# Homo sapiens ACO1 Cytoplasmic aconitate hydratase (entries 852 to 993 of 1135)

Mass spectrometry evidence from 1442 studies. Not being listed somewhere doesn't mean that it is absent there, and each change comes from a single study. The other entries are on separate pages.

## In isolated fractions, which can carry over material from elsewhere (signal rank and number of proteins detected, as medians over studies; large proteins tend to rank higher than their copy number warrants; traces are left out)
- MDA-MB-468 cells, culture medium | no. 420 of 2400 (1 study)
- lung cancer cell lines, culture medium | no. 550 of 4100 (1 study)
- appendix, lysosome-enriched fraction | no. 400 of 2100 (1 study)
- Brodmann area 39 cortex, sarkosyl-insoluble fraction | no. 300 of 1200 (1 study)
- HEK293F cells, cytoplasm | no. 680 of 5700 (1 study)
- liver, microsomes | no. 570 of 3800 (1 study)
- K562 cells, extracellular vesicles | no. 330 of 1200 (1 study)
- glomerulus, cellular fraction | no. 460 of 2300 (1 study)
- MDA-MB-231 cells, extracellular vesicles | no. 360 of 1400 (2 studies, 130 to 600)
- pancreatic cancer cell lines, culture medium | no. 630 of 4100 (1 study)
- MIHA cells, extracellular vesicles | no. 420 of 1800 (1 study)
- U937 cells, culture medium | no. 460 of 2100 (1 study)
- HUVEC, culture medium | no. 560 of 3100 (1 study)
- PC-3 cells, extracellular vesicles | no. 600 of 3600 (1 study)
- spinal cord, synaptoneurosomes | no. 750 of 5500 (1 study)
- K562 cells, NP-40-soluble fraction | no. 750 of 5400 (1 study)
- cancer-associated fibroblasts, culture medium | no. 660 of 4100 (1 study)
- retina, extracellular vesicles | no. 370 of 1300 (1 study)
- blood serum, depleted of abundant proteins | no. 370 of 1200 (1 study)
- colorectal cancer cell lines, culture medium | no. 670 of 4100 (1 study)
- fibroblasts, culture medium | no. 450 of 1700 (1 study)
- cardiac progenitor cells, extracellular vesicles | no. 400 of 1300 (1 study)
- PANC-1 cells, extracellular vesicles | no. 550 of 2500 (1 study)
- HS-5 cells, culture medium | no. 480 of 1900 (1 study)
- HCT116 cells, cytoplasm | no. 600 of 3000 (2 studies, 470 to 740)
- skin, cellular extract | no. 440 of 1500 (1 study)
- SiHa cells, cytoplasm | no. 540 of 2200 (1 study)
- MDA-MB-231 cells, cytosol | no. 760 of 4200 (1 study)
- seminal plasma, extracellular vesicles | no. 560 of 2200 (1 study)
- LoVo cells, extracellular vesicles | no. 530 of 2000 (1 study)
- pancreatic ductal adenocarcinoma cells, secretome | no. 670 of 3100 (1 study)
- THP-1 cells, culture medium | no. 540 of 2000 (1 study)
- HEK293T cells, extracellular vesicles | no. 780 of 4200 (1 study)
- COLO 205 cells, culture medium | no. 580 of 2200 (1 study)
- urine, extracellular vesicles | no. 580 of 2200 (4 studies, 390 to 710)
- HCT116 cells, culture medium | no. 610 of 2400 (1 study)
- BEAS-2B cells, cytoplasm | no. 790 of 3800 (1 study)
- LoVo cells, culture medium | no. 600 of 2100 (1 study)
- HEK293 cells, cytosol | no. 810 of 3500 (1 study)
- angular gyrus, sarkosyl-insoluble fraction | no. 1200 of 7500 (1 study)
- HEK293 cells, soluble fraction | no. 900 of 4200 (1 study)
- bronchial epithelial cells, mucus | no. 900 of 4000 (1 study)
- KM12L4a cells, culture medium | no. 760 of 2700 (1 study)
- nasal epithelial cells, mucus | no. 920 of 4000 (1 study)
- fibroblasts, organelles (Homo sapiens with Murine respirovirus) | no. 1300 of 6700 (1 study)
- KE-37 cells, centrosomes | no. 850 of 3000 (1 study)
- Expi293F cells, extracellular vesicles | no. 850 of 2900 (1 study)
- LAPC-4 cells, extracellular vesicles | no. 1200 of 5600 (1 study)
- Huh7 cells, cytoplasm | no. 1200 of 5700 (1 study)
- SW480 cells, culture medium | no. 1200 of 5100 (1 study)
- foreskin fibroblasts, cytoplasm | no. 1300 of 5900 (1 study)
- A549 cells, late endosomes (Homo sapiens with Influenza A virus) | no. 1500 of 7200 (1 study)
- fibroblasts, organelles | no. 1400 of 6700 (1 study)
- BLaER1 cells, chromatin | no. 1200 of 4800 (1 study)
- metastatic melanoma tissue, extracellular vesicles | no. 1500 of 6000 (1 study)
- cerebral cortex, synaptoneurosomes | no. 1400 of 5400 (1 study)
- A549 cells, early endosomes (Homo sapiens with Influenza A virus) | no. 1900 of 7400 (1 study)
- IMR-90 cells, insoluble fraction | no. 2000 of 7300 (1 study)

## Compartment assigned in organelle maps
- cytosol | U2OS cells, Flp-In 293 cells, HFFF2 cells, HEK293 cells, SGBS adipocytes, SGBS preadipocytes, iNeurons, iPSC-CMs, CFBE41o- cells, A549 cells
- cytoplasm | MRC-5 cells, fibroblasts, liver, HCT116 cells

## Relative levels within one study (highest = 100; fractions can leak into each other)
- thyroid cancer cells 100, pleura cancer cell lines 92, kidney cancer cell lines 42, large intestine cancer cell lines 29, down to upper aerodigestive tract cancer cell lines 14
- ABC-1 cells 100, PC-3 cells 48, RERF-LC-KJ cells 21
- hCMEC/D3 cells crude membranes 100, hCMEC/D3 cells plasma membrane 95, HBMEC/ciB cells crude membranes 26, HBMEC/ciB cells plasma membrane 22
- HCC70 cells 100, HCC1569 cells 89, BT-549 cells 71, MCF7 cells 63, down to LCC2 cells 29
- HCC2157 cells 100, MDA-MB-231 cells 74, BT-549 cells 57, HCC1937 cells 51, down to SUM185PE cells 43
- hepatocytes 100, hepatic stellate cells 12, liver sinusoidal endothelial cells 6, Kupffer cells 5
- foreskin fibroblasts 100, induced pluripotent stem cells 56, embryoid bodies 50
- HT-29 cells 100, RKO cells 60, induced pluripotent stem cells 54
- HEL92.1.7 cells 100, KG-1a cells 41, PL-21 cells 36, UT-7 cells 36, down to KG-1 cells 1
- G-361 cells 100, SK-MEL-1 cells 54, A375 cells 50, RPMI-7951 cells 45, down to SK-MEL-3 cells 22
- BE-13 cells 100, PEER cells 86, RPMI-8402 cells 82, MOLT-14 cells 64, down to P30-OHKUBO cells 27
- TT cells 100, COR-L24 cells 37, KYSE-270 cells 18, SU.86.86 cells 17
- foreskin fibroblasts 100, embryonic stem cells 46, 2102Ep cells 39
- NUGC cells 100, HFE cells 32, MKN cells 30
- fractions of trophectoderm stem cells: extracellular vesicles 100, whole 68, nanovesicles 2
- adipocytes 100, white adipose tissue 43, stromal vascular fraction 11
- U2OS cells 100, RPE1 cells 83, HCT116 cells 59, HEK293T cells 37
- PLC/PRF/5 cells 100, PH5CH hepatocytes 65, HuH-1 cells 61, SNU-387 cells 51, down to SNU-182 cells 17
- BLM cells 100, SK-MEL-2 cells 91, Jurkat cells 89, K562 cells 69, down to SK-MEL-147 cells 33
- AsPC-1 cells 100, Panc 10.05 cells 94, HPAC cells 74, PANC-1 cells 53, down to SW1990 cells 24
- A549 cells 100, RKO cells 65, U2OS cells 49, LNCaP cells 43, down to HEK293 cells 10
- PLC/PRF/5 cells 100, PH5CH-LTm cells 66, PH5CH cells 64, HuH-1 cells 61, down to SNU-182 cells 17
- NCI-H1975 cells culture medium 100, NCI-H1437 cells culture medium 99, NCI-H23 cells culture medium 26
- PANC-1 cells 100, PANC-1 and stellate cell co-culture 79, pancreatic stellate cells 23
- ES-2 cells 100, A2780 cells 46, OVSAHO cells 41, SK-OV-3 cells 38, down to NIH:OVCAR-3 cells 30
- fractions of neural stem cells: cytosol 100, whole 78, nucleus 22
- MOLM-16 cells 100, K562 cells 63, NOMO-1 cells 41
- MDA-MB-231 cells 100, BT-549 cells 34, MCF10A cells 32
- terminal ileum 100, proximal colon 57, distal colon 48
- fractions of MDA-MB-231 cells: small extracellular vesicles 100, motile vesicles 29, blebbisomes 25, large extracellular vesicles 19

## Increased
- human A549 lung carcinoma cells (lysate); actinomycin D + nutlin-3a vs untreated: 2.1-fold (n=3)
- human ASC/TERT1 adipose-derived mesenchymal stem cells carrying an empty vector; osteogenic induction for 14 days vs growth medium (day 0), mock control cells: 4.3-fold (n=3)
- human ASC/TERT1 adipose-derived mesenchymal stem cells carrying a control shRNA vector; osteogenic induction for 14 days vs growth medium (day 0), control shRNA cells: 2.8-fold (n=3)
- cultured human bone marrow mesenchymal stem cells; anoxia vs 20% oxygen: 2.2-fold (n=3)
- cultured human bone marrow mesenchymal stem cells; ischemia vs 20% oxygen: 2-fold (n=3)
- human bone marrow-derived mesenchymal stromal cells expanded in culture; adipogenic differentiation (14 days) vs undifferentiated: 2-fold (n=5)
- human Calu-3 cells; SARS-CoV-2 infection (24 h) vs mock: 1.6-fold (n=3)
- human cerebral organoids derived from stem cells; day 70 vs day 0 of differentiation: 1.3-fold (n=4)
- primary human coronary artery endothelial cells cultured for 7 days; 1% O2 vs 20% O2 for 7 days: 1.7-fold (n=5)
- normal human dermal fibroblasts cultured in vitro; conversion into adipocyte-like cells vs non-converted fibroblasts: 1.7-fold (n=6)
- adipocytes differentiated in culture from stromal vascular fraction cells of human subcutaneous adipose tissue; rosiglitazone vs solvent control: 7.5-fold (n=7)
- conditioned medium of human DiFi colorectal cancer cells; 3D bioreactor vs 2D plate culture, exomeres: 4.3-fold (n=3)
- conditioned medium of human DiFi colorectal cancer cells; 3D bioreactor vs 2D plate culture, supermeres: 4.2-fold (n=3)
- esophageal biopsies from humans; Barrett's esophagus vs normal esophagus: 2.1-fold (n=5)
- patient-derived GNS166 glioma stem cells; 5 µM DDI199 (48 h) vs untreated: 2.1-fold (n=3)
- human Hap1 cells; chloroquine vs untreated, both DDI2 knockout: 1.8-fold (n=2)
- human HCC827 lung adenocarcinoma cells; gefitinib-resistant HCC827/GR vs parental HCC827: 2-fold (n=3)
- human HEK293T cells; cysteine-free medium vs complete medium (24 h): 1.6-fold (n=4)
- human HEK293T cells; MG132 vs DMSO in cysteine-free medium: 1.7-fold (n=4)
- human HEK293T cells; MLN4924 vs DMSO in cysteine-free medium: 1.9-fold (n=4)
- CD34-positive hematopoietic stem cells from mobilized peripheral blood of healthy donors, expanded in vitro; 14 days on 3D PDMS scaffolds vs day 0: 1.6-fold (n=4)
- human induced pluripotent stem cells undergoing hepatogenic differentiation; day 12 of hepatogenic differentiation vs day 0 undifferentiated: 3.1-fold (n=4)
- human induced pluripotent stem cells undergoing hepatogenic differentiation; day 12 of HC3X differentiation vs day 0 undifferentiated: 6.9-fold (n=4)
- human induced pluripotent stem cells undergoing hepatogenic differentiation; day 20 of HC3X differentiation vs day 0 undifferentiated: 5.6-fold (n=4)
- human HL-60 acute myeloid leukemia cells; venetoclax-azacitidine resistant subline vs parental: 2.5-fold (n=4)
- human HL-60 clone 15 cells; sodium butyrate (0.5 mM, 5 days) vs undifferentiated: 1.6-fold (n=4)
- human HL-60 clone 15 cells; sodium butyrate plus IL-5 (5 days) vs undifferentiated: 1.7-fold (n=4)
- proliferative early-passage human IMR90 lung fibroblasts; serum starvation (0.01% FBS, 1 day) vs complete medium: 1.7-fold (n=3)
- induced hepatocytes differentiated from human iPSCs in culture vs human induced pluripotent stem cells; induced hepatocytes vs iPSCs, both control: 2.3-fold (n=5)
- human Ff-I01 iPSCs differentiated into hepatocyte-like cells in 2D culture; day 21 of differentiation vs day 0 iPSCs: 1.9-fold (n=3)
- lysosomes isolated by Lyso-IP from human K562 CRISPRi cells (total lysosomal extract); ATP6V1E1 knockdown vs non-targeting control: 1.6-fold (n=3)
- fresh-frozen tumour tissue from patients with liver or bile duct cancers; hepatocellular carcinoma vs intrahepatic cholangiocarcinoma on normal liver: 3.1-fold (n=6)
- human LNCaP prostate cancer cells vs human RWPE-1 benign prostate epithelial cells; LNCaP prostate cancer cells vs benign RWPE-1 cells, both in MEM: 1.6-fold (n=3)
- monocyte-derived myeloid cells from healthy human blood donors vs monocytes from healthy human blood donors; M1 macrophages vs monocytes: 4.7-fold (n=3)
- monocyte-derived myeloid cells from healthy human blood donors vs monocytes from healthy human blood donors; M2 macrophages vs monocytes: 3.8-fold (n=3)
- human MCF10A cells; TGF-β1 (10 days) vs untreated: 1.7-fold (n=2)
- human MDA-MB-231 breast cancer cells vs human MCF-10A breast epithelial cells; MDA-MB-231 triple-negative breast cancer cells vs non-tumorigenic MCF-10A cells: 2.7-fold (n=9)
- human MO3.13 oligodendroglial cell line; PMA (96 h) vs untreated: 1.5-fold (n=3)
- human MO3.13 oligodendroglial cell line; PMA vs untreated: 1.5-fold (n=3)
- monocyte-derived myeloid cells from healthy human blood donors; CAF-induced MDSC vs immature dendritic cells: 3.8-fold (n=3)
- primary human myotubes differentiated in culture from skeletal muscle myoblasts in serum-free medium; day 10 vs day 1 of differentiation, without IGF1: 1.6-fold (n=4)
- primary human myotubes differentiated in culture from skeletal muscle myoblasts in serum-free medium; day 10 vs day 1 of differentiation, with IGF1: 2.2-fold (n=4)
- 3D neural stem cell spheroids derived from human SBAD2 iPSCs by neural induction vs human SBAD2 induced pluripotent stem cells; day 21 neural stem cells vs day 0 iPSCs: 10-fold (n=5)
- human OMM2.5 uveal melanoma cells expressing Cas9 with a doxycycline-inducible CDS2 sgRNA; doxycycline-induced CDS2 knockout vs DMSO vehicle: 1.4-fold (n=3)
- human PANC-1 pancreatic cancer cells; RMC-7977 (168 h) vs DMSO: 1.6-fold (n=3)
- human RD-ES Ewing sarcoma cells with doxycycline-inducible EWSR1-FLI1 shRNA; doxycycline-induced EWSR1-FLI1 knockdown vs untreated: 1.5-fold (n=3)
- human RPE1 cells arrested in G1 with palbociclib; enlarged cells vs contact-inhibited cells, both in palbociclib for 6 days: 1.4-fold (n=3)
- in vitro differentiated human SGBS adipocytes; rosiglitazone vs DMSO (4 days): 1.8-fold (n=4)
- in vitro differentiated human SGBS adipocytes; 10 µM TBBPS vs DMSO (4 days): 1.8-fold (n=4)
- in vitro differentiated human SGBS adipocytes; rosiglitazone vs DMSO (8 days): 2.8-fold (n=3)
- in vitro differentiated human SGBS adipocytes; 10 µM TBBPS vs DMSO (8 days): 2.1-fold (n=4)
- in vitro differentiated human SGBS adipocytes; 10 µM TCBPS vs DMSO (8 days): 2.3-fold (n=4)